2-dehydropantoate 2-reductase (panE) in Escherichia coli

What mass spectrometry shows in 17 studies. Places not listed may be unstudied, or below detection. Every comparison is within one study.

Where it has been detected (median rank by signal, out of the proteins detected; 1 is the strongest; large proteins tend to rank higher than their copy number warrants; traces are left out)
cultured cells	#1400 of 2200 (14 studies, middle half 1200 to 1500)
cultured cells (Escherichia coli with Escherichia virus T7)	#1500 of 2700 (1 study)
biofilm	#1700 of 2500 (1 study)

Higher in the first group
Escherichia coli ATCC 25922 grown to early stationary phase in Mueller-Hinton broth; nitroxoline-resistant mutant M1 vs wild type: 1.6-fold (n=4)
Escherichia coli ATCC 25922 grown to early stationary phase in Mueller-Hinton broth; nitroxoline-resistant mutant M10 vs wild type: 1.8-fold (n=4)